Title: CA3 (Carbonic anhydrase 3), Bos taurus

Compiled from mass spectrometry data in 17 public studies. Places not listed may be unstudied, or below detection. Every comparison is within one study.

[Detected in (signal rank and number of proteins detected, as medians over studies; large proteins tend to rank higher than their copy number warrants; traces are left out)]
- liver; rank 11 of 720 (1 study)
- longissimus thoracis muscle; rank 30 of 600 (1 study)
- arcuate nucleus; rank 82 of 4300 (1 study)
- skeletal muscle; rank 33 of 580 (2 studies, 19 to 47)
- cerebral cortex; rank 84 of 1200 (1 study)
- foodcrust; rank 38 of 230 (1 study)
- vitreous humor; rank 180 of 1200 (1 study)
- rumen epithelium; rank 460 of 3000 (1 study)
- submandibular gland; rank 600 of 3100 (1 study)
- rumen wall; rank 280 of 560 (1 study)
- endometrial epithelial cells; rank 780 of 1700 (1 study)
- sperm; rank 1400 of 2500 (1 study)
- testis; rank 2100 of 4400 (1 study)

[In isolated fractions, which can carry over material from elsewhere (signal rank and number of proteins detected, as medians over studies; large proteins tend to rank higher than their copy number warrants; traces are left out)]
- lens cortex, insoluble fraction; rank 9 of 1200 (1 study)
- lens cortex, soluble fraction; rank 11 of 710 (1 study)
- bone, guanidine HCl extract; rank 31 of 620 (1 study)
- bone, hydroxylamine extract; rank 42 of 410 (1 study)
- bone, hydroxylamine extract of residue; rank 56 of 290 (1 study)
- wastewater, soluble fraction (Homo sapiens with Sus scrofa with Gallus gallus with Bos taurus with Rattus norvegicus with Mus musculus); rank 170 of 620 (1 study)

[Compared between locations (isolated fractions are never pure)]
- outer cortex region 2 vs inner cortex — insoluble fraction of lens cortex fiber cells from bovine lenses — 1.6x lower (n=4)
- ovarian cortex vs ovarian medulla — Bos taurus decellularized extracellular matrix — 2.5x higher (n=10)